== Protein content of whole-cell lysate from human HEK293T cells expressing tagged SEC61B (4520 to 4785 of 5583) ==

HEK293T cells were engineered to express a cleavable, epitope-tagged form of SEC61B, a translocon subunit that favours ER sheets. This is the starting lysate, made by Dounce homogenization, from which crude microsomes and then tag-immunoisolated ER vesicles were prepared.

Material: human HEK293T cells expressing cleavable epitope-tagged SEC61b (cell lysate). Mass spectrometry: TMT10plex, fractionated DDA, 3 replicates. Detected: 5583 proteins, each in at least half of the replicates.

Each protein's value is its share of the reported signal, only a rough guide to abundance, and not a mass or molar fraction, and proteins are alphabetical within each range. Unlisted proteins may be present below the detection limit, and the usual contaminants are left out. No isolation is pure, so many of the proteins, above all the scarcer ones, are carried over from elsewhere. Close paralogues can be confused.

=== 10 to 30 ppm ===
Gene	Accession	Protein	Annotated in
ABL1	P00519	Tyrosine-protein kinase ABL1	cytoplasm and cytoskeleton
AGPAT2	O15120	1-acyl-sn-glycerol-3-phosphate acyltransferase beta	endoplasmic reticulum
ALG14	Q96F25	UDP-N-acetylglucosamine transferase subunit ALG14	endoplasmic reticulum
ATF6B	Q99941	Cyclic AMP-dependent transcription factor ATF-6 beta	endoplasmic reticulum and nucleus
BAG4	O95429	BAG family molecular chaperone regulator 4	cytoplasm
BCL11A	Q9H165	BCL11 transcription factor A	cytoplasm and nucleus
C2CD2L	O14523	Phospholipid transfer protein C2CD2L	endoplasmic reticulum and cell membrane
CETN3	O15182	Centrin-3	cytoplasm and cytoskeleton
CHMP1B	Q7LBR1	Charged multivesicular body protein 1b	cytoplasm and cytosol
CHST14	Q8NCH0	Carbohydrate sulfotransferase 14	Golgi
CHTOP	Q9Y3Y2	Chromatin target of PRMT1 protein	nucleus and nucleolus
CNTN1	Q12860	Contactin-1	cell membrane
COX7A2L	O14548	Cytochrome c oxidase subunit 7A2-like, mitochondrial	mitochondrion
CRYBG3	Q68DQ2	Very large A-kinase anchor protein	
CTU2	Q2VPK5	Cytoplasmic tRNA 2-thiolation protein 2	cytoplasm
CWC25	Q9NXE8	Pre-mRNA-splicing factor CWC25 homolog	nucleus
FIGNL1	Q6PIW4	Fidgetin-like protein 1	nucleus and cytoplasm
FLYWCH2	Q96CP2	FLYWCH family member 2	
GCFC2	P16383	Intron Large complex component GCFC2	nucleus and nucleoplasm
GLCE	O94923	D-glucuronyl C5-epimerase	Golgi
GTF2E1	P29083	General transcription factor IIE subunit 1	nucleus
H6PD	O95479	GDH/6PGL endoplasmic bifunctional protein	endoplasmic reticulum
INTS2	Q9H0H0	Integrator complex subunit 2	nucleus and cytoplasm
IRF3	Q14653	Interferon regulatory factor 3	cytoplasm and nucleus
LIPA	P38571	Lysosomal acid lipase/cholesteryl ester hydrolase	lysosome
LMBRD2	Q68DH5	G-protein coupled receptor-associated protein LMBRD2	cell membrane
LRIF1	Q5T3J3	Ligand-dependent nuclear receptor-interacting factor 1	chromosome and nucleus
LZTR1	Q8N653	Leucine-zipper-like transcriptional regulator 1	endomembrane system and recycling endosome
MBD4	O95243	Methyl-CpG-binding domain protein 4	nucleus
METTL1	Q9UBP6	tRNA (guanine-N(7)-)-methyltransferase	nucleus
NCR3LG1	Q68D85	Natural cytotoxicity triggering receptor 3 ligand 1	cell membrane
NDST1	P52848	Bifunctional heparan sulfate N-deacetylase/N-sulfotransferase 1	Golgi
NOTCH1	P46531	Neurogenic locus notch homolog protein 1	cell membrane and late endosome membrane
NPHP3	Q7Z494	Nephrocystin-3	cell projection and cilium
NQO2	P16083	Ribosyldihydronicotinamide dehydrogenase [quinone]	cytoplasm
PAPSS2	O95340	Bifunctional 3'-phosphoadenosine 5'-phosphosulfate synthase 2	
PARP2	Q9UGN5	Poly [ADP-ribose] polymerase 2	nucleus and chromosome
PDP1	Q9P0J1	[Pyruvate dehydrogenase [acetyl-transferring]]-phosphatase 1, mitochondrial	mitochondrion
PRUNE1	Q86TP1	Exopolyphosphatase PRUNE1	cytoplasm and nucleus
PUSL1	Q8N0Z8	tRNA pseudouridine synthase-like 1	
RASSF8	Q8NHQ8	Ras association domain-containing protein 8	
RC3H2	Q9HBD1	Roquin-2	cytoplasm and p-body
RNF25	Q96BH1	E3 ubiquitin-protein ligase RNF25	cytoplasm
RP2	O75695	Protein XRP2	cell membrane and cell projection
SCARA3	Q6AZY7	Scavenger receptor class A member 3	endoplasmic reticulum and Golgi
SIL1	Q9H173	Nucleotide exchange factor SIL1	endoplasmic reticulum
SLC20A2	Q08357	Sodium-dependent phosphate transporter 2	cell membrane and apical cell membrane
SLC38A2	Q96QD8	Sodium-coupled neutral amino acid symporter 2	cell membrane
SLC41A3	Q96GZ6	Solute carrier family 41 member 3	mitochondrion
SMAD3	P84022	Mothers against decapentaplegic homolog 3	cytoplasm and nucleus
SNAPC2	Q13487	snRNA-activating protein complex subunit 2	nucleus
SOX13	Q9UN79	Transcription factor SOX-13	nucleus and cytoplasm
SP1	P08047	Transcription factor Sp1	nucleus and cytoplasm
SURF1	Q15526	Surfeit locus protein 1	mitochondrion
TARBP2	Q15633	RISC-loading complex subunit TARBP2	cytoplasm and perinuclear region
TM9SF1	O15321	Transmembrane 9 superfamily member 1	lysosome and cytoplasmic vesicle
TOPORS	Q9NS56	E3 ubiquitin-protein ligase Topors	nucleus and pml body
TRPM7	Q96QT4	Transient receptor potential cation channel subfamily M member 7	cell membrane and cytoplasmic vesicle membrane
TRUB2	O95900	Pseudouridylate synthase TRUB2, mitochondrial	mitochondrion
TSPYL4	Q9UJ04	Testis-specific Y-encoded-like protein 4	
TTLL5	Q6EMB2	Tubulin polyglutamylase TTLL5	cell projection and cilium
UNC5B	Q8IZJ1	Netrin receptor UNC5B	cell membrane and membrane raft
UNC5C	O95185	Netrin receptor UNC5C	cell membrane and cell surface
VAC14	Q08AM6	Protein VAC14 homolog	endosome membrane and microsome membrane
VARS2	Q5ST30	Valine--tRNA ligase, mitochondrial	mitochondrion
VPS51	Q9UID3	Vacuolar protein sorting-associated protein 51 homolog	Golgi and recycling endosome
WRNIP1	Q96S55	ATPase WRNIP1	nucleus and cytoplasm
ZFYVE27	Q5T4F4	Protrudin	recycling endosome membrane and endoplasmic reticulum

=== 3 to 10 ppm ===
Gene	Accession	Name	Annotated in
ABHD6	Q9BV23	Monoacylglycerol lipase ABHD6	late endosome membrane and lysosome
ABI1	Q8IZP0	Abl interactor 1	cytoplasm and nucleus
ACE	P12821	Angiotensin-converting enzyme	cell membrane and cytoplasm
ADAM9	Q13443	Disintegrin and metalloproteinase domain-containing protein 9	cell membrane and secreted
AGFG1	P52594	Arf-GAP domain and FG repeat-containing protein 1	nucleus and cytoplasmic vesicle
AGPAT3	Q9NRZ7	1-acyl-sn-glycerol-3-phosphate acyltransferase gamma	endoplasmic reticulum and nucleus
AKT2	P31751	RAC-beta serine/threonine-protein kinase	cytoplasm and nucleus
ANKRD11	Q6UB99	Ankyrin repeat domain-containing protein 11	nucleus
ANKRD49	Q8WVL7	Ankyrin repeat domain-containing protein 49	nucleus
APTX	Q7Z2E3	Aprataxin	nucleus and nucleoplasm
ARL13B	Q3SXY8	ADP-ribosylation factor-like protein 13B	cell projection and cilium membrane
ARL8A	Q96BM9	ADP-ribosylation factor-like protein 8A	late endosome membrane and lysosome
ATP9A	O75110	Probable phospholipid-transporting ATPase IIA	early endosome membrane and recycling endosome membrane
B2M	P61769	Beta-2-microglobulin	secreted and cell surface
BCAR1	P56945	Breast cancer anti-estrogen resistance protein 1	cell junction and focal adhesion
BIRC5	O15392	Baculoviral IAP repeat-containing protein 5	cytoplasm and nucleus
BRD1	O95696	Bromodomain-containing protein 1	nucleus and chromosome
BRWD1	Q9NSI6	Bromodomain and WD repeat-containing protein 1	cytoplasm and nucleus
BTN2A1	Q7KYR7	Butyrophilin subfamily 2 member A1	membrane
C9orf40	Q8IXQ3	Uncharacterized protein C9orf40	
CARMIL1	Q5VZK9	F-actin-uncapping protein LRRC16A	cytoplasm and cytoskeleton
CARS2	Q9HA77	Probable cysteine--tRNA ligase, mitochondrial	mitochondrion
CENPU	Q71F23	Centromere protein U	cytoplasm and nucleus
CHEK1	O14757	Serine/threonine-protein kinase Chk1	nucleus and chromosome
CMBL	Q96DG6	Carboxymethylenebutenolidase homolog	cytoplasm and cytosol
COG2	Q14746	Conserved oligomeric Golgi complex subunit 2	Golgi
COL6A2	P12110	Collagen alpha-2(VI) chain	secreted and extracellular space
CREB1	P16220	Cyclic AMP-responsive element-binding protein 1	nucleus
CRLF3	Q8IUI8	Cytokine receptor-like factor 3	cytoplasm
CXADR	P78310	Coxsackievirus and adenovirus receptor	cell membrane and basolateral cell membrane
CZIB	Q9NWV4	CXXC motif containing zinc binding protein	
DCBLD2	Q96PD2	Discoidin, CUB and LCCL domain-containing protein 2	membrane
DCP2	Q8IU60	m7GpppN-mRNA hydrolase	cytoplasm and p-body
DCUN1D5	Q9BTE7	DCN1-like protein 5	nucleus and cytoplasm
DEPDC1	Q5TB30	DEP domain-containing protein 1A	nucleus
DHDDS	Q86SQ9	Dehydrodolichyl diphosphate synthase complex subunit DHDDS	endoplasmic reticulum
DHX35	Q9H5Z1	Probable ATP-dependent RNA helicase DHX35	
DMAP1	Q9NPF5	DNA methyltransferase 1-associated protein 1	nucleus and cytoplasm
DNTTIP1	Q9H147	Deoxynucleotidyltransferase terminal-interacting protein 1	nucleus
DPF2	Q92785	Zinc finger protein ubi-d4	nucleus and cytoplasm
DPH7	Q9BTV6	Diphthine methyltransferase	
DROSHA	Q9NRR4	Ribonuclease 3	nucleus and nucleolus
EBF3	Q9H4W6	Transcription factor COE3	nucleus
EDF1	O60869	Endothelial differentiation-related factor 1	cytoplasm and nucleus
EGFL7	Q9UHF1	Epidermal growth factor-like protein 7	secreted and extracellular space
EML1	O00423	Echinoderm microtubule-associated protein-like 1	cytoplasm and perinuclear region
FAM204A	Q9H8W3	Protein FAM204A	
FRMD6	Q96NE9	FERM domain-containing protein 6	cytoplasm and cell membrane
FUT8	Q9BYC5	Alpha-(1,6)-fucosyltransferase	Golgi
FYTTD1	Q96QD9	UAP56-interacting factor	nucleus and nucleoplasm
GET3	O43681	ATPase GET3	cytoplasm and endoplasmic reticulum
GINM1	Q9NU53	Glycoprotein integral membrane protein 1	membrane
GINS2	Q9Y248	DNA replication complex GINS protein PSF2	nucleus and chromosome
GOLGA1	Q92805	Golgin subfamily A member 1	Golgi and cytoplasmic vesicle
GPKOW	Q92917	G-patch domain and KOW motifs-containing protein	nucleus
GSK3A	P49840	Glycogen synthase kinase-3 alpha	
HAUS3	Q68CZ6	HAUS augmin-like complex subunit 3	cytoplasm and cytoskeleton
HLA-E	P13747	HLA class I histocompatibility antigen, alpha chain E	cell membrane and Golgi
HS1BP3	Q53T59	HCLS1-binding protein 3	
IAH1	Q2TAA2	Isoamyl acetate-hydrolyzing esterase 1 homolog	
IBA57	Q5T440	Iron-sulfur cluster assembly factor IBA57, mitochondrial	mitochondrion
IBTK	Q9P2D0	Inhibitor of Bruton tyrosine kinase	cytoplasm and membrane
IFT140	Q96RY7	Intraflagellar transport protein 140 homolog	cytoplasm and cytoskeleton
IFT57	Q9NWB7	Intraflagellar transport protein 57 homolog	cell projection and cilium
ING3	Q9NXR8	Inhibitor of growth protein 3	nucleus
ITGA4	P13612	Integrin alpha-4	membrane
ITGA5	P08648	Integrin alpha-5	cell membrane and cell junction
ITPRIP	Q8IWB1	Inositol 1,4,5-trisphosphate receptor-interacting protein	cell membrane and nucleus
JMJD1C	Q15652	Probable JmjC domain-containing histone demethylation protein 2C	nucleus
JMJD6	Q6NYC1	Bifunctional arginine demethylase and lysyl-hydroxylase JMJD6	nucleus and nucleoplasm
KCT2	Q8NC54	Keratinocyte-associated transmembrane protein 2	membrane
KCTD5	Q9NXV2	BTB/POZ domain-containing protein KCTD5	cytoplasm and cytosol
KDM2B	Q8NHM5	Lysine-specific demethylase 2B	nucleus and nucleolus
KLHL9	Q9P2J3	Kelch-like protein 9	
KLRG2	A4D1S0	Killer cell lectin-like receptor subfamily G member 2	membrane
LGALS1	P09382	Galectin-1	secreted and extracellular space
LPGAT1	Q92604	Acyl-CoA:lysophosphatidylglycerol acyltransferase 1	endoplasmic reticulum
LRCH2	Q5VUJ6	Leucine-rich repeat and calponin homology domain-containing protein 2	
LRIG1	Q96JA1	Leucine-rich repeats and immunoglobulin-like domains protein 1	cell membrane
LRRC1	Q9BTT6	Leucine-rich repeat-containing protein 1	cytoplasm and membrane
MAP1LC3B2	A6NCE7	Microtubule-associated protein 1 light chain 3 beta 2	cytoplasmic vesicle and autophagosome membrane
MAP7	Q14244	Ensconsin	cytoplasm and perinuclear region
MAPK12	P53778	Mitogen-activated protein kinase 12	cytoplasm and nucleus
MAPK8	P45983	Mitogen-activated protein kinase 8	cytoplasm and nucleus
ME1	P48163	NADP-dependent malic enzyme	cytoplasm
MECOM	Q03112	Histone-lysine N-methyltransferase MECOM	nucleus and cytoplasm
METTL16	Q86W50	RNA N(6)-adenosine-methyltransferase METTL16	nucleus and cytoplasm
METTL18	O95568	Histidine protein methyltransferase 1 homolog	cytoplasm and cytosol
METTL8	Q9H825	tRNA N(3)-cytidine methyltransferase METTL8, mitochondrial	mitochondrion
MFF	Q9GZY8	Mitochondrial fission factor	mitochondrion and peroxisome
MFN1	Q8IWA4	Mitofusin-1	mitochondrion and cytoplasm
MKLN1	Q9UL63	Muskelin	cytoplasm and cytosol
MPDU1	O75352	Mannose-P-dolichol utilization defect 1 protein	membrane
MPI	P34949	Mannose-6-phosphate isomerase	cytoplasm
MRPL10	Q7Z7H8	Large ribosomal subunit protein uL10m	mitochondrion
MRPL2	Q5T653	Large ribosomal subunit protein uL2m	mitochondrion
MRPL38	Q96DV4	Large ribosomal subunit protein mL38	mitochondrion
MRPS10	P82664	Small ribosomal subunit protein uS10m	mitochondrion
MTHFS	P49914	5-formyltetrahydrofolate cyclo-ligase	cytoplasm
MTNAP1	Q9BSJ5	Mitochondrial nucleoid-associated protein 1	mitochondrion
MTRR	Q9UBK8	Methionine synthase reductase	cytoplasm
MTUS1	Q9ULD2	Microtubule-associated tumor suppressor 1	mitochondrion and Golgi
N4BP3	O15049	NEDD4-binding protein 3	cytoplasmic vesicle and cell projection
NBR1	Q14596	Next to BRCA1 gene 1 protein	cytoplasm and cytoplasmic vesicle
NDUFAF7	Q7L592	Protein arginine methyltransferase NDUFAF7, mitochondrial	mitochondrion
NELFB	Q8WX92	Negative elongation factor B	nucleus
NFATC2IP	Q8NCF5	NFATC2-interacting protein	nucleus and cytoplasm
NPHP1	O15259	Nephrocystin-1	cell junction and adherens junction
OTUD5	Q96G74	OTU domain-containing protein 5	nucleus
PALS1	Q8N3R9	Protein PALS1	Golgi and cell membrane
PCYOX1L	Q8NBM8	Prenylcysteine oxidase 1-like	secreted
PDZRN3	Q9UPQ7	E3 ubiquitin-protein ligase PDZRN3	synapse and cytoplasm
PFKFB3	Q16875	6-phosphofructo-2-kinase/fructose-2,6-bisphosphatase 3	
PIGU	Q9H490	GPI-anchor transamidase component PIGU	endoplasmic reticulum
PIN4	Q9Y237	Peptidyl-prolyl cis-trans isomerase NIMA-interacting 4	nucleus and nucleolus
PLPBP	O94903	Pyridoxal phosphate homeostasis protein	
PNPO	Q9NVS9	Pyridoxine-5'-phosphate oxidase	
POGLUT1	Q8NBL1	Protein O-glucosyltransferase 1	endoplasmic reticulum
POLR2M	P0CAP2	DNA-directed RNA polymerase II subunit GRINL1A	nucleus
POMGNT2	Q8NAT1	Protein O-linked-mannose beta-1,4-N-acetylglucosaminyltransferase 2	endoplasmic reticulum
PPP1R12B	O60237	Protein phosphatase 1 regulatory subunit 12B	cytoplasm and cytoskeleton
PPP1R3F	Q6ZSY5	Protein phosphatase 1 regulatory subunit 3F	membrane
PRDM15	P57071	PR domain zinc finger protein 15	nucleus
PTPRU	Q92729	Receptor-type tyrosine-protein phosphatase U	cell junction and cell membrane
RAB11FIP2	Q7L804	Rab11 family-interacting protein 2	cell projection and phagocytic cup
RAB24	Q969Q5	Ras-related protein Rab-24	cytoplasm and cytosol
RAD54B	Q9Y620	DNA repair and recombination protein RAD54B	nucleus
RECQL4	O94761	ATP-dependent DNA helicase Q4	cytoplasm and nucleus
RMND5A	Q9H871	E3 ubiquitin-protein transferase RMND5A	nucleus and nucleoplasm
RNASEH2C	Q8TDP1	Ribonuclease H2 subunit C	nucleus
RNF10	Q8N5U6	E3 ubiquitin-protein ligase RNF10	cytoplasm and nucleus
RNF123	Q5XPI4	E3 ubiquitin-protein ligase RNF123	cytoplasm
RPA3	P35244	Replication protein A 14 kDa subunit	nucleus
RPUSD3	Q6P087	Mitochondrial mRNA pseudouridine synthase RPUSD3	mitochondrion
SEC24D	O94855	Protein transport protein Sec24D	cytoplasmic vesicle and copii-coated vesicle membrane
SHARPIN	Q9H0F6	Sharpin	cytoplasm and cytosol
SKP2	Q13309	S-phase kinase-associated protein 2	cytoplasm and nucleus
SLC25A21	Q9BQT8	Mitochondrial 2-oxodicarboxylate carrier	mitochondrion
SLC25A22	Q9H936	Mitochondrial glutamate carrier 1	mitochondrion
SLC30A9	Q6PML9	Proton-coupled zinc antiporter SLC30A9, mitochondrial	mitochondrion and nucleus
SLC41A1	Q8IVJ1	Solute carrier family 41 member 1	cell membrane and basolateral cell membrane
SLC44A1	Q8WWI5	Choline transporter-like protein 1	cell membrane and mitochondrion
SLC7A6OS	Q96CW6	Probable RNA polymerase II nuclear localization protein SLC7A6OS	cytoplasm and nucleus
SLITRK5	O94991	SLIT and NTRK-like protein 5	membrane
SMN1	Q16637	Survival motor neuron protein	nucleus and gem
SMTN	P53814	Smoothelin	cytoplasm and cytoskeleton
SNAP47	Q5SQN1	Synaptosomal-associated protein 47	endomembrane system and cytoplasm
SNAPC4	Q5SXM2	snRNA-activating protein complex subunit 4	nucleus
SNIP1	Q8TAD8	Smad nuclear-interacting protein 1	nucleus
SNX14	Q9Y5W7	Sorting nexin-14	lysosome and late endosome membrane
SPG21	Q9NZD8	Maspardin	cytoplasm and cytosol
SREBF2	Q12772	Sterol regulatory element-binding protein 2	endoplasmic reticulum and Golgi
SSX2IP	Q9Y2D8	Afadin- and alpha-actinin-binding protein	cell junction and adherens junction
STK25	O00506	Serine/threonine-protein kinase 25	cytoplasm and Golgi
STX10	O60499	Syntaxin-10	Golgi
SUMF2	Q8NBJ7	Inactive C-alpha-formylglycine-generating enzyme 2	endoplasmic reticulum
TAF7	Q15545	Transcription initiation factor TFIID subunit 7	nucleus
TAP1	Q03518	Antigen peptide transporter 1	endoplasmic reticulum
TAPT1	Q6NXT6	Transmembrane anterior posterior transformation protein 1 homolog	cytoplasm and cytoskeleton
TAX1BP3	O14907	Tax1-binding protein 3	cytoplasm and nucleus
TBC1D20	Q96BZ9	TBC1 domain family member 20	membrane
TCF7L2	Q9NQB0	Transcription factor 7-like 2	nucleus and pml body
TGFBRAP1	Q8WUH2	Transforming growth factor-beta receptor-associated protein 1	cytoplasm and early endosome
TIMM13	Q9Y5L4	Mitochondrial import inner membrane translocase subunit Tim13	mitochondrion
TMCC2	O75069	Transmembrane and coiled-coil domains protein 2	endoplasmic reticulum
TMCC3	Q9ULS5	Transmembrane and coiled-coil domain protein 3	endoplasmic reticulum
TMCO3	Q6UWJ1	Transmembrane and coiled-coil domain-containing protein 3	membrane
TMEM9B	Q9NQ34	Transmembrane protein 9B	lysosome and early endosome membrane
TMX4	Q9H1E5	Thioredoxin-related transmembrane protein 4	nucleus and endoplasmic reticulum
TNRC6B	Q9UPQ9	Trinucleotide repeat-containing gene 6B protein	cytoplasm and p-body
TPD52	P55327	Tumor protein D52	
TPGS1	Q6ZTW0	Tubulin polyglutamylase complex subunit 1	cytoplasm and cytoskeleton
TRIM27	P14373	Zinc finger protein RFP	nucleus and cytoplasm
TRIM5	Q9C035	Tripartite motif-containing protein 5	cytoplasm and nucleus
TRIP4	Q15650	Activating signal cointegrator 1	nucleus and cytoplasm
TTC14	Q96N46	Tetratricopeptide repeat protein 14	
TUBE1	Q9UJT0	Tubulin epsilon chain	cytoplasm and cytoskeleton
UBXN6	Q9BZV1	UBX domain-containing protein 6	cytoplasm and cytosol
UBXN8	O00124	UBX domain-containing protein 8	endoplasmic reticulum
UFD1	Q92890	Ubiquitin recognition factor in ER-associated degradation protein 1	nucleus and cytoplasm
USP42	Q9H9J4	Ubiquitin carboxyl-terminal hydrolase 42	
USP6NL	Q92738	USP6 N-terminal-like protein	Golgi and cytoplasmic vesicle
UXS1	Q8NBZ7	UDP-glucuronic acid decarboxylase 1	Golgi
VPS13D	Q5THJ4	Intermembrane lipid transfer protein VPS13D	
VRK3	Q8IV63	Serine/threonine-protein kinase VRK3	nucleus and cytoplasm
WDFY3	Q8IZQ1	WD repeat and FYVE domain-containing protein 3	nucleus and cytoplasm
WDR59	Q6PJI9	GATOR2 complex protein WDR59	lysosome
WHR1	P49842	Winged helix repair factor 1	nucleus and cytoplasm
WWP2	O00308	NEDD4-like E3 ubiquitin-protein ligase WWP2	nucleus
YIF1B	Q5BJH7	Protein YIF1B	endoplasmic reticulum and Golgi
ZC3H3	Q8IXZ2	Zinc finger CCCH domain-containing protein 3	nucleus
ZNF274	Q96GC6	Neurotrophin receptor-interacting factor homolog	cytoplasm and nucleus
ZNF275	Q9NSD4	Zinc finger protein 275	nucleus
ZNF324	O75467	Zinc finger protein 324A	nucleus
ZNF548	Q8NEK5	Zinc finger protein 548	nucleus
ZNF593	O00488	Zinc finger protein 593	nucleus and nucleolus
ZNF644	Q9H582	Zinc finger protein 644	nucleus
ZUP1	Q96AP4	Zinc finger-containing ubiquitin peptidase 1	cytoplasm and nucleus